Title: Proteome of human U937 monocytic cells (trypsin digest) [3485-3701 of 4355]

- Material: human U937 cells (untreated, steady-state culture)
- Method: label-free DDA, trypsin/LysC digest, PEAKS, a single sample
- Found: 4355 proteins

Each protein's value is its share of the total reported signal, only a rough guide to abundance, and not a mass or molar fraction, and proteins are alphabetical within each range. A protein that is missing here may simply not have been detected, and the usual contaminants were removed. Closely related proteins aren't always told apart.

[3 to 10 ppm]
- Acetoacetyl-CoA synthetase (AACS)
- Beta-alanine-activating enzyme (AASDH)
- Phosphatidylserine lipase ABHD16A (ABHD16A)
- Actin maturation protease (ACTMAP)
- Activity-dependent neuroprotector homeobox protein 2 (ADNP2)
- Aryl hydrocarbon receptor (AHR)
- 5-aminolevulinate synthase, non-specific, mitochondrial (ALAS1)
- Aldehyde dehydrogenase family 3 member B1 (ALDH3B1)
- Anaphase-promoting complex subunit 5 (ANAPC5)
- Rabankyrin-5 (ANKFY1)
- Ankyrin repeat domain-containing protein 22 (ANKRD22)
- AP-1 complex subunit sigma-2 (AP1S2)
- Methylthioribulose-1-phosphate dehydratase (APIP)
- Amyloid beta precursor like protein 2 (APLP2)
- Rho GTPase-activating protein 25 (ARHGAP25)
- ADP-ribosylation factor-like protein 8A (ARL8A)
- Armadillo-like helical domain-containing protein 3 (ARMH3)
- Activating signal cointegrator 1 complex subunit 3 (ASCC3)
- V-type proton ATPase subunit D (ATP6V1D)
- Probable phospholipid-transporting ATPase IM (ATP8B4)
- Ataxin-7-like protein 3B (ATXN7L3B)
- BRCA2 and CDKN1A-interacting protein (BCCIP)
- Biogenesis of lysosome-related organelles complex 1 subunit 1 (BLOC1S1)
- Biogenesis of lysosome-related organelles complex 1 subunit 4 (BLOC1S4)
- BCL2/adenovirus E1B 19 kDa protein-interacting protein 2 (BNIP2)
- Mitotic checkpoint serine/threonine-protein kinase BUB1 (BUB1)
- Protein Njmu-R1 (C17orf75)
- Calcineurin-binding protein cabin-1 (CABIN1)
- Carnosine N-methyltransferase (CARNMT1)
- Coiled-coil domain-containing protein 117 (CCDC117)
- Coiled-coil domain-containing protein 97 (CCDC97)
- Leukocyte antigen CD37 (CD37)
- SLAM family member 5 (CD84)
- Cell division cycle protein 20 homolog (CDC20)
- Phosphatidate cytidylyltransferase 2 (CDS2)
- Histone H3-like centromeric protein A (CENPA)
- Centromere protein H (CENPH)
- Cyclic GMP-AMP synthase (CGAS)
- Charged multivesicular body protein 1a (CHMP1A)
- Corepressor interacting with RBPJ 1 (CIR1)
- CLIP-associating protein 1 (CLASP1)
- Battenin (CLN3)
- Cap-specific mRNA (nucleoside-2'-O-)-methyltransferase 1 (CMTR1)
- Conserved oligomeric Golgi complex subunit 2 (COG2)
- Conserved oligomeric Golgi complex subunit 8 (COG8)
- COMM domain-containing protein 2 (COMMD2)
- Plasma membrane ascorbate-dependent reductase CYBRD1 (CYBRD1)
- Disabled homolog 2 (DAB2)
- DDB1- and CUL4-associated factor 6 (DCAF6)
- Dephospho-CoA kinase domain-containing protein (DCAKD)
- Deoxycytidylate deaminase (DCTD)
- Protein DENND6A (DENND6A)
- Decreased expression in renal and prostate cancer protein (DERPC)
- Probable ATP-dependent RNA helicase DHX35 (DHX35)
- 2-(3-amino-3-carboxypropyl)histidine synthase subunit 1 (DPH1)
- Thymidylate kinase (DTYMK)
- Cytoplasmic dynein 1 light intermediate chain 2 (DYNC1LI2)
- Dual specificity tyrosine-phosphorylation-regulated kinase 1A (DYRK1A)
- Protein ECT2 (ECT2)
- Eukaryotic translation initiation factor 4E type 2 (EIF4E2)
- ETS-related transcription factor Elf-1 (ELF1)
- Engulfment and cell motility protein 2 (ELMO2)
- Endoplasmic reticulum membrane protein complex subunit 7 (EMC7)
- Protein 4.1 (EPB41)
- Protein EVI2B (EVI2B)
- Nuclease EXOG, mitochondrial (EXOG)
- Probable fibrosin-1 (FBRS)
- Low affinity immunoglobulin gamma Fc region receptor II-a (FCGR2A)
- FYVE, RhoGEF and PH domain-containing protein 3 (FGD3)
- FK506-binding protein 15 (FKBP15)
- Peptidyl-prolyl cis-trans isomerase FKBP7 (FKBP7)
- Filamin-B (FLNB)
- FERM and PDZ domain-containing protein 3 (FRMPD3)
- Glycine cleavage system H protein, mitochondrial (GCSH)
- ADP-ribosylation factor-binding protein GGA2 (GGA2)
- Protein GOLM2 (GOLM2)
- G patch domain-containing protein 1 (GPATCH1)
- G patch domain-containing protein 11 (GPATCH11)
- Histidine--tRNA ligase, mitochondrial (HARS2)
- HAUS augmin-like complex subunit 5 (HAUS5)
- HCLS1-associated protein X-1 (HAX1)
- Host cell factor 1 (HCFC1)
- Probable E3 ubiquitin-protein ligase HERC1 (HERC1)
- HIRA-interacting protein 3 (HIRIP3)
- Homeobox protein Hox-A13 (HOXA13)
- Inhibitor of growth protein 4 (ING4)
- Phosphatidylinositol 3,4,5-trisphosphate 5-phosphatase 2 (INPPL1)
- Integrator complex subunit 10 (INTS10)
- Interferon regulatory factor 3 (IRF3)
- E3 ubiquitin-protein ligase Jade-2 (JADE2)
- Bifunctional peptidase and (3S)-lysyl hydroxylase JMJD7 (JMJD7)
- KN motif and ankyrin repeat domain-containing protein 2 (KANK2)
- Katanin p60 ATPase-containing subunit A1 (KATNA1)
- Voltage-gated potassium channel subunit beta-2 (KCNAB2)
- Lysine-specific demethylase 3B (KDM3B)
- Protein lin-7 homolog C (LIN7C)
- Protein lyl-1 (LYL1)
- LYR motif-containing protein 2 (LYRM2)
- Complex III assembly factor LYRM7 (LYRM7)
- Protein MAK16 homolog (MAK16)
- Serine/threonine-protein kinase MARK2 (MARK2)
- Serine/threonine-protein kinase greatwall (MASTL)
- Membrane-bound glycerophospholipid O-acyltransferase 1 (MBOAT1)
- Mediator of RNA polymerase II transcription subunit 14 (MED14)
- Mediator of RNA polymerase II transcription subunit 20 (MED20)
- RNA N(6)-adenosine-methyltransferase METTL16 (METTL16)
- Alpha-1,6-mannosylglycoprotein 6-beta-N-acetylglucosaminyltransferase A (MGAT5)
- Mitochondrial genome maintenance exonuclease 1 (MGME1)
- Myeloid leukemia factor 2 (MLF2)
- Protein AF-17 (MLLT6)
- Max-binding protein MNT (MNT)
- Motile sperm domain-containing protein 2 (MOSPD2)
- Large ribosomal subunit protein bL27m (MRPL27)
- Large ribosomal subunit protein mL54 (MRPL54)
- Small ribosomal subunit protein uS10m (MRPS10)
- Small ribosomal subunit protein uS14m (MRPS14)
- Small ribosomal subunit protein bS6m (MRPS6)
- Myocardin-related transcription factor B (MRTFB)
- Metal-response element-binding transcription factor 2 (MTF2)
- Mitochondrial fission regulator 1-like (MTFR1L)
- Translation initiation factor IF-2, mitochondrial (MTIF2)
- Metaxin-2 (MTX2)
- N-acylneuraminate-9-phosphatase (NANP)
- Condensin-2 complex subunit H2 (NCAPH2)
- Neutrophil cytosol factor 2 (NCF2)
- Nuclear transcription factor Y subunit alpha (NFYA)
- Nitric oxide-associated protein 1 (NOA1)
- Nuclear respiratory factor 1 (NRF1)
- RNA cytosine C(5)-methyltransferase NSUN2 (NSUN2)
- Tudor-interacting repair regulator protein (NUDT16L1)
- Protein numb homolog (NUMB)
- Prolyl 3-hydroxylase OGFOD1 (OGFOD1)
- Polyadenylate-binding protein 1-like 2 (PABPC1L2A)
- Pre-mRNA cleavage complex 2 protein Pcf11 (PCF11)
- Prenylcysteine oxidase 1-like (PCYOX1L)
- Programmed cell death protein 2-like (PDCD2L)
- Glucose 1,6-bisphosphate synthase (PGM2L1)
- Phosphorylase b kinase gamma catalytic chain, liver/testis isoform (PHKG2)
- Phosphatidylinositol 4-kinase beta (PI4KB)
- Phosphatidylinositol 5-phosphate 4-kinase type-2 gamma (PIP4K2C)
- Patatin-like phospholipase domain-containing protein 6 (PNPLA6)
- DNA polymerase epsilon catalytic subunit A (POLE)
- DNA-directed RNA polymerase II subunit RPB9 (POLR2I)
- Nuclear envelope pore membrane protein POM 121C (POM121C)
- 5'-AMP-activated protein kinase subunit beta-1 (PRKAB1)
- Proline-rich protein 14 (PRR14)
- Proteasome assembly chaperone 3 (PSMG3)
- E3 ubiquitin-protein ligase RAD18 (RAD18)
- RAD51-associated protein 1 (RAD51AP1)
- Ras-related protein Rap-2a (RAP2A)
- Ras-related protein Rap-2c (RAP2C)
- ATP-dependent DNA helicase Q5 (RECQL5)
- RILP-like protein 2 (RILPL2)
- Serine/threonine-protein kinase RIO2 (RIOK2)
- Rho family-interacting cell polarization regulator 1 (RIPOR1)
- RNA ligase 1 (RLIG1)
- Non-secretory ribonuclease (RNASE2)
- RNA polymerase II-associated protein 1 (RPAP1)
- Ribonuclease P protein subunit p40 (RPP40)
- Ribosomal protein S6 kinase beta-1 (RPS6KB1)
- RRP12-like protein (RRP12)
- NAD(P)H oxidoreductase RTN4IP1, mitochondrial (RTN4IP1)
- Semaphorin-4A (SEMA4A)
- Septin-8 (SEPTIN8)
- Sialate O-acetylesterase (SIAE)
- E3 ubiquitin-protein ligase SIAH2 (SIAH2)
- Mitochondrial glutamate carrier 1 (SLC25A22)
- Solute carrier family 35 member E1 (SLC35E1)
- Sodium/hydrogen exchanger 1 (SLC9A1)
- Smad nuclear-interacting protein 1 (SNIP1)
- SNF-related serine/threonine-protein kinase (SNRK)
- Sorting nexin-18 (SNX18)
- Sorting nexin-8 (SNX8)
- Son of sevenless homolog 1 (SOS1)
- Spastin (SPAST)
- Protein SPT2 homolog (SPTY2D1)
- StAR-related lipid transfer protein 7, mitochondrial (STARD7)
- Signal transducer and activator of transcription 6 (STAT6)
- Synaptonemal complex protein 2 (SYCP2)
- Transcription initiation factor TFIID subunit 12 (TAF12)
- tRNA (guanosine(18)-2'-O)-methyltransferase TARBP1 (TARBP1)
- Transcription factor 12 (TCF12)
- Dimethyladenosine transferase 1, mitochondrial (TFB1M)
- Transmembrane 7 superfamily member 3 (TM7SF3)
- Transmembrane 9 superfamily member 1 (TM9SF1)
- Transmembrane emp24 domain-containing protein 5 (TMED5)
- Transmembrane protein 205 (TMEM205)
- Transmembrane and ubiquitin-like domain-containing protein 1 (TMUB1)
- Tumor necrosis factor receptor superfamily member 10B (TNFRSF10B)
- Tonsoku-like protein (TONSL)
- Torsin-1B (TOR1B)
- Torsin-3A (TOR3A)
- Torsin-4A (TOR4A)
- Trafficking protein particle complex subunit 2-like protein (TRAPPC2L)
- TRIO and F-actin-binding protein (TRIOBP)
- tRNA (uracil-5-)-methyltransferase homolog A (TRMT2A)
- Transformation/transcription domain-associated protein (TRRAP)
- Tetratricopeptide repeat protein 19, mitochondrial (TTC19)
- Thioredoxin-interacting protein (TXNIP)
- Ubiquitin-associated protein 1 (UBAP1)
- Serine/threonine-protein kinase ULK3 (ULK3)
- Protein unc-119 homolog B (UNC119B)
- Protein unc-93 homolog B1 (UNC93B1)
- Ubiquinol-cytochrome c reductase complex assembly factor 1 (UQCC1)
- Ubiquitin carboxyl-terminal hydrolase 3 (USP3)
- Vacuolar protein sorting-associated protein 41 homolog (VPS41)
- Vacuolar protein sorting-associated protein 53 homolog (VPS53)
- WD repeat-containing protein 26 (WDR26)
- WD repeat-containing protein 7 (WDR7)
- WD repeat-containing protein 81 (WDR81)
- WD repeat-containing protein 89 (WDR89)
- Tyrosine--tRNA ligase, mitochondrial (YARS2)
- YEATS domain-containing protein 2 (YEATS2)
- Zinc finger C3HC-type protein 1 (ZC3HC1)
- Zinc finger protein 92 homolog (ZFP92)
- Abscission/NoCut checkpoint regulator (ZFYVE19)
- Zinc finger MYM-type protein 4 (ZMYM4)